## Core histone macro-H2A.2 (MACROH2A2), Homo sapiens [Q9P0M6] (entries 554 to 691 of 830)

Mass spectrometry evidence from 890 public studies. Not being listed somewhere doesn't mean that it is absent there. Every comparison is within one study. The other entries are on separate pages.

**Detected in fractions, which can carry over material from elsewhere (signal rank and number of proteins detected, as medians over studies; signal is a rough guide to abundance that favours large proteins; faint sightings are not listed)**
- U2OS cells, nucleus — #450 of 2300 (2 studies, 430 to 470)
- fetal cortex cerebroids, insoluble extracellular matrix fraction — #500 of 2500 (1 study)
- engineered vascular tissue, ECM-enriched extract (guanidine) — #1000 of 7800 (1 study)
- Jurkat cells, extracellular vesicles — #720 of 3600 (1 study)
- BLaER1 cells, chromatin — #840 of 4800 (1 study)
- HCT116 cells, nucleus — #740 of 3500 (3 studies, 240 to 990)
- LNCaP cells, extracellular vesicles — #780 of 3800 (1 study)
- vascular smooth muscle cells, extracellular vesicles — #870 of 3900 (1 study)
- cerebral cortex, microvessels — #1100 of 6100 (1 study)
- HEK293T cells, extracellular vesicles — #820 of 3400 (2 studies, 720 to 920)
- hippocampus, lysis buffer extract — #950 of 4300 (1 study)
- bronchial epithelial cells, mucus — #930 of 4000 (1 study)
- iPSC-derived motor neurons, synaptosomes — #930 of 3300 (1 study)
- nasal epithelial cells, mucus — #1000 of 4000 (1 study)
- HBEC34-KT cells, culture medium — #1200 of 5000 (1 study)
- LAPC-4 cells, extracellular vesicles — #1300 of 5600 (1 study)
- IMR-90 cells, insoluble fraction — #1700 of 7300 (1 study)

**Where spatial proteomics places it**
- chromatin — U2OS cells, A549 cells
- nucleus — liver, HEK293 cells, SGBS adipocytes, iNeurons

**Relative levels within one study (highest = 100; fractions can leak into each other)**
- bone cancer cell lines 100, autonomic ganglia cancer cell lines 71, biliary tract cancer cell lines 39, prostate cancer cell lines 35, down to haematopoietic and lymphoid cancer cell lines 5
- HCC1187 cells 100, HCC1569 cells 38, MCF7 cells 38, LCC2 cells 36, down to BT-549 cells 19
- HCC2157 cells 100, SUM185PE cells 98, HCC1599 cells 60, MDA-MB-468 cells 38, down to BT-549 cells 23
- cortical neurons 100, neural progenitor cells 24, induced pluripotent stem cells 5
- Kupffer cells 100, hepatic stellate cells 80, hepatocytes 38, liver sinusoidal endothelial cells 3
- embryoid bodies 100, foreskin fibroblasts 16, induced pluripotent stem cells 10
- RKO cells 100, induced pluripotent stem cells 15, HT-29 cells 7
- embryoid bodies 100, embryonic stem cells 33, foreskin fibroblasts 28
- embryoid bodies 100, embryonic stem cells 41, foreskin fibroblasts 41
- SKM-1 cells 100, THP-1 cells 39, ME-1 cells 34, Kasumi-1 cells 34, down to EOL-1 cells 3
- A375 cells 100, SH-4 cells 81, RPMI-7951 cells 70, SK-MEL-1 cells 61, down to G-361 cells 32
- COG-LL-402h cells 100, COG-LL-317 cells 74, RCH-ACV cells 68, NALM-16 cells 58, down to NALM-6 cells 1
- TT cells 100, COR-L24 cells 89, KYSE-270 cells 51, SU.86.86 cells 7
- cerebral cortex 100, striatum 84, cerebellar cortex 80, cerebellar white matter 76, down to dorsal subventricular zone 27
- induced pluripotent stem cells 100, iPSC-derived endothelial cells 60
- HEK293T cells 100, SK-N-AS cells 45, CAL-33 cells 24, Jurkat cells 9
- stromal vascular fraction 100, white adipose tissue 24, adipocytes 9
- HepG2 cells 100, Hep3B cells 93, HuH-6 cells 72, SNU-182 cells 35, down to PLC/PRF/5 cells 1
- MCF7 cells 100, LPS141 cells 91, NCI-H2030 cells 68, SK-MEL-147 cells 45, down to NCI-H1975 cells 20
- HPAC cells 100, MIA PaCa-2 cells 98, SW1990 cells 58, Panc 10.05 cells 26, down to AsPC-1 cells 18
- LNCaP cells 100, HepG2 cells 76, HEK293 cells 56, RKO cells 49, down to K562 cells 1
- HepG2 cells 100, Hep3B cells 92, Huh-6 cells 72, PH5CH-LTm cells 37, down to PLC/PRF/5 cells 1
- astrocytes 100, GIN8 cells 39
- A2780 cells 100, NIH:OVCAR-3 cells 81, OVSAHO cells 73, CaOV3 cells 63, down to KURAMOCHI cells 13
- fractions of neural stem cells: nucleus 100, whole 2, cytosol 2
- fractions of DiFi cells: heavy extracellular vesicles 100
- NOMO-1 cells 100, K562 cells 32, MOLM-16 cells 24
- fractions of HEK293T cells: REEP5-positive ER membrane vesicles 100, microsomes 34, whole 22
- fractions of MDA-MB-231 cells: small extracellular vesicles 100, large extracellular vesicles 22, blebbisomes 6, motile vesicles 3

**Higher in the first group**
- riboflavin-deficient vs 1 µM riboflavin medium, 144 h — human A375 melanoma cells — 2.1-fold (n=5)
- PRDX6 knockdown vs control siRNA, both with 4 Gy ionizing radiation — human A549 lung carcinoma cells — 1.8-fold (n=3)
- development group (neonates and infants) vs children and adults — brain microvessels isolated from post-mortem human cortex — 2.3-fold (n=10)
- day 25 vs day 0 of differentiation — human cerebral organoids derived from stem cells — 2.8-fold (n=4)
- day 43 vs day 0 of differentiation — human cerebral organoids derived from stem cells — 1.5-fold (n=4)
- day 70 vs day 0 of differentiation — human cerebral organoids derived from stem cells — 1.5-fold (n=4)
- day 120 vs day 0 of differentiation — human cerebral organoids derived from stem cells — 1.6-fold (n=4)
- neurons vs neural progenitor cells — cortical neurons differentiated from human induced pluripotent stem cells vs neural progenitor cells differentiated from human induced pluripotent stem cells — 4.1-fold (n=6)
- cortical organoids (IDMA medium) vs undifferentiated iPSCs — 10-week cortical organoids differentiated from human induced pluripotent stem cells vs human induced pluripotent stem cells (UCLiOO017-A-1 line) — 28-fold (n=3)
- cortical organoids (BrainPhys medium) vs undifferentiated iPSCs — 10-week cortical organoids differentiated from human induced pluripotent stem cells vs human induced pluripotent stem cells (UCLiOO017-A-1 line) — 23-fold (n=3)
- conversion into adipocyte-like cells vs non-converted fibroblasts — normal human dermal fibroblasts cultured in vitro — 1.8-fold (n=6)
- 30 days of differentiation vs undifferentiated stem cells — human neocortex-derived neuroepithelial stem cell cultures — 2.8-fold (n=3)
- 60 days of differentiation vs undifferentiated stem cells — human neocortex-derived neuroepithelial stem cell cultures — 2.7-fold (n=3)
- 90 days of differentiation vs undifferentiated stem cells — human neocortex-derived neuroepithelial stem cell cultures — 2.8-fold (n=3)
- 120 days of differentiation vs undifferentiated stem cells — human neocortex-derived neuroepithelial stem cell cultures — 3.4-fold (n=2)
- embryoid bodies vs iPSCs — embryoid bodies differentiated from human hi12 iPSCs vs human hi12 induced pluripotent stem cells — 10-fold (n=3)
- embryoid body differentiation vs undifferentiated stem cells — embryoid bodies differentiated from human H9 embryonic stem cells vs human H9 embryonic stem cells — 3-fold (n=3)
- embryoid body differentiation vs undifferentiated stem cells — embryoid bodies differentiated from human HS980 embryonic stem cells vs human HS980 embryonic stem cells — 2.4-fold (n=3)
- HSV-1 infection 72 h vs 0 h — human gingival fibroblasts cultured in vitro — 1.5-fold (n=3)
- YRDC knockdown vs control knockdown, both in high threonine medium — human GSC456 glioblastoma stem cells — 2.2-fold (n=4)
- CSC-enriched spheroids in serum-free 3D culture vs adherent parental cells in serum-containing medium — human HCT116 colorectal cancer cells — 5.2-fold (n=3)
- MRPS27 knockout vs wild type — human HEK293 cells — 3.5-fold (n=4)
- MRPS31 knockout vs wild type — human HEK293 cells — 2.7-fold (n=4)
- chronic heat stress 39 °C for 1 day vs 37 °C, wild type — human HEK293T cells — 2.2-fold (n=3)
- chronic heat stress 39 °C for 1 day vs 37 °C, Hsp90α knockout — human HEK293T cells — 1.6-fold (n=3)
- TSPAN3 overexpression vs CD63 overexpression — extracellular vesicles from human HEK-293T cells — 4.6-fold (n=3)
- cPDS vs untreated — human HEK293T cells — 1.6-fold (n=5)
- day 12 of hepatogenic differentiation vs day 0 undifferentiated — human induced pluripotent stem cells undergoing hepatogenic differentiation — 2.9-fold (n=4)
- day 12 of HC3X differentiation vs day 0 undifferentiated — human induced pluripotent stem cells undergoing hepatogenic differentiation — 2.6-fold (n=4)
- day 20 of HC3X differentiation vs day 0 undifferentiated — human induced pluripotent stem cells undergoing hepatogenic differentiation — 2.2-fold (n=4)
- venetoclax-azacitidine resistant subline vs parental — human HL-60 acute myeloid leukemia cells — 1.5-fold (n=4)
- narciclasine (24 h) vs DMSO — human HMC3 microglial cells — 1.6-fold (n=3)
- Torin2 (24 h) vs DMSO — human HMC3 microglial cells — 1.8-fold (n=3)
- CAVIN1 knockdown vs non-targeting control siRNA — human HT-29 colorectal adenocarcinoma cells — 1.6-fold (n=6)
- Ngn2-induced neurons (18 days) vs hiPSCs — human hiPSC-derived Ngn2-induced neurons vs human hiPSCs — 14-fold (n=2)
- differentiation time point 10 vs time point 1 — human iPSC-derived NGN2-induced glutamatergic neurons — 3.2-fold (n=2)
- day 2 vs day 0 of neuronal differentiation — H9 human embryonic stem cells differentiating into induced neurons by NGN2 induction — 1.4-fold (n=2)
- day 4 vs day 0 of neuronal differentiation — H9 human embryonic stem cells differentiating into induced neurons by NGN2 induction — 1.5-fold (n=2)
- day 6 vs day 0 of neuronal differentiation — H9 human embryonic stem cells differentiating into induced neurons by NGN2 induction — 2.1-fold (n=2)
- day 8 vs day 0 of neuronal differentiation — H9 human embryonic stem cells differentiating into induced neurons by NGN2 induction — 4-fold (n=2); this study has 2 more such comparisons
- day 7 of neuronal induction vs undifferentiated iPSCs — human iPSC-derived cells carrying doxycycline-inducible NGN2, cultured feeder-free — 2.1-fold (n=3)
- day 14 of neuronal induction vs undifferentiated iPSCs — human iPSC-derived cells carrying doxycycline-inducible NGN2, cultured feeder-free — 3.4-fold (n=3)
- pro-fibrotic conditions (no bFGF, higher seeding density) vs control (bFGF) — decellularized extracellular matrix deposited by iPSC-derived cardiac fibroblasts — 2.1-fold (n=3)
- day 17 of differentiation vs day 0 — human induced pluripotent stem cells differentiated into keratinocytes in culture — 3-fold (n=5)
- day 3 of neuronal differentiation vs undifferentiated iPSCs — human KOLF2.1J iPSCs differentiated into neurons in culture — 3.5-fold (n=5)
- day 7 of neuronal differentiation vs undifferentiated iPSCs — human KOLF2.1J iPSCs differentiated into neurons in culture — 9-fold (n=5)
- day 10 of neuronal differentiation vs undifferentiated iPSCs — human KOLF2.1J iPSCs differentiated into neurons in culture — 10-fold (n=5)
- day 14 of neuronal differentiation vs undifferentiated iPSCs — human KOLF2.1J iPSCs differentiated into neurons in culture — 14-fold (n=5); this study has 2 more such comparisons
- day 1 vs day 0 of doxycycline-induced NGN3 differentiation — human NGN3-inducible iPSC-derived neurons (NGN3m line) differentiated in culture — 3-fold (n=3)
- day 3 vs day 0 of doxycycline-induced NGN3 differentiation — human NGN3-inducible iPSC-derived neurons (NGN3m line) differentiated in culture — 4.7-fold (n=3)
- day 5 vs day 0 of doxycycline-induced NGN3 differentiation — human NGN3-inducible iPSC-derived neurons (NGN3m line) differentiated in culture — 8-fold (n=3)
- day 5 vs day 3 of doxycycline-induced NGN3 differentiation — human NGN3-inducible iPSC-derived neurons (NGN3m line) differentiated in culture — 1.6-fold (n=3)
- day 4 of differentiation vs day 0 iPSCs — human Ff-I01 iPSCs differentiated into hepatocyte-like cells in 2D culture — 3.1-fold (n=2)
- day 7 of differentiation vs day 0 iPSCs — human Ff-I01 iPSCs differentiated into hepatocyte-like cells in 2D culture — 4.9-fold (n=3)
- day 9 of differentiation vs day 0 iPSCs — human Ff-I01 iPSCs differentiated into hepatocyte-like cells in 2D culture — 6.8-fold (n=3)
- day 11 of differentiation vs day 0 iPSCs — human Ff-I01 iPSCs differentiated into hepatocyte-like cells in 2D culture — 7.1-fold (n=3); this study has 3 more such comparisons
- differentiation day 1 (24 h) vs proliferating myoblasts (day -1) — immortalized human KM155C25 skeletal muscle satellite cells — 1.4-fold (n=3)
- differentiation day 2 (48 h) vs proliferating myoblasts (day -1) — immortalized human KM155C25 skeletal muscle satellite cells — 1.6-fold (n=3)
- differentiation day 3 (72 h) vs proliferating myoblasts (day -1) — immortalized human KM155C25 skeletal muscle satellite cells — 1.8-fold (n=3)
- differentiation day 4 (96 h) vs proliferating myoblasts (day -1) — immortalized human KM155C25 skeletal muscle satellite cells — 1.8-fold (n=3)
- severe alcohol-related hepatitis vs healthy liver — RIPA-soluble protein fraction of human liver tissue — 1.8-fold (n=11)
- severe alcohol-related hepatitis vs alcohol-related cirrhosis — RIPA-soluble protein fraction of human liver tissue — 1.6-fold (n=12)
- severe alcohol-related hepatitis vs healthy liver — RIPA-insoluble protein fraction of human liver tissue — 2.9-fold (n=11)
- LNCaP prostate cancer cells vs benign RWPE-1 cells, both in MEM — human LNCaP prostate cancer cells vs human RWPE-1 benign prostate epithelial cells — 1.9-fold (n=3)
- compound T (48 h) vs DMSO — human LNCaP cells — 1.7-fold (n=3)
- day 15 of differentiation vs day 0, wild type — human LUHMES cells differentiated towards neurons in culture — 3.6-fold (n=3)
- large cell neuroendocrine carcinoma vs adenocarcinoma — early-stage non-small cell lung cancer tumours — 1.3-fold (n=10)
- long-term estrogen-deprived (LTED) cells in their own estrogen-free medium vs parental cells in normal medium — human MCF7 breast cancer cells — 1.6-fold (n=3)
- 100 nM crenolanib vs DMSO control — human MOLM-14 acute myeloid leukemia cells — 1.3-fold (n=3)
- differentiation time point 10 vs time point 1 — human iPSC-derived patterned motor neurons — 4.1-fold (n=2)
- neural progenitor cells vs pluripotent stem cells — neural progenitor cells differentiated from human induced pluripotent stem cells vs human induced pluripotent stem cells — 5.3-fold (n=6)
- day 21 neural stem cells vs day 0 iPSCs — 3D neural stem cell spheroids derived from human SBAD2 iPSCs by neural induction vs human SBAD2 induced pluripotent stem cells — 15-fold (n=5)
- EZH2 inhibitor vs DMSO — human OCI-Ly18 diffuse large B cell lymphoma cells — 1.8-fold (n=4)
- DOT1L inhibitor plus EZH2 inhibitor vs DMSO — human OCI-Ly18 diffuse large B cell lymphoma cells — 8.9-fold (n=4)
- RMC-7977 (168 h) vs DMSO — human PANC-1 pancreatic cancer cells — 2-fold (n=3)
- PC3 prostate cancer cells vs benign RWPE-1 cells, both in MEM — human PC3 prostate cancer cells vs human RWPE-1 benign prostate epithelial cells — 2.6-fold (n=3)
- compound T (48 h) vs DMSO — human PC3 cells — 1.7-fold (n=3)
- day 3 vs day 0 of neuronal induction, 2D culture — human ReNcell neural stem cells differentiated into neurons — 1.6-fold (n=2)
- day 8 vs day 0 of neuronal induction, 2D culture — human ReNcell neural stem cells differentiated into neurons — 1.8-fold (n=2)
- day 18 vs day 0 of neuronal induction, 2D culture — human ReNcell neural stem cells differentiated into neurons — 1.8-fold (n=2)
- day 3 vs day 0 of neuronal induction, 3D culture — human ReNcell neural stem cells differentiated into neurons — 1.4-fold (n=2); this study has 2 more such comparisons
- 10 µM TBBPA vs DMSO (8 days) — in vitro differentiated human SGBS adipocytes — 5.6-fold (n=4)
- retinoic acid (7 days) vs vehicle — human SH-SY5Y neuroblastoma cells — 2.2-fold (n=3)
- differentiated vs undifferentiated, wild type — human SH-SY5Y neuroblastoma cells — 1.7-fold (n=3)
- differentiation for 10 days vs undifferentiated, wild type — human SH-SY5Y neuroblastoma cells — 1.9-fold (n=3)
- sham-irradiated cultures at 7 days vs 1 day — 3D aggregates of human embryonic stem cell-derived cardiomyocytes (H9 line), 60 days old — 3.5-fold (n=5)
- 4 days vs 0 min of differentiation — human pluripotent stem cells differentiating into cerebral organoids — 2.4-fold (n=4)
- 8 days vs 0 min of differentiation — human pluripotent stem cells differentiating into cerebral organoids — 2.9-fold (n=4)
- SW620 vs SW480 cells — human SW620 colorectal adenocarcinoma cells vs human SW480 colorectal adenocarcinoma cells — 1.4-fold (n=3)
- MVA infection (12 h) vs mock-infected (12 h) — PMA-differentiated human THP-1 macrophages — 1.4-fold (n=2)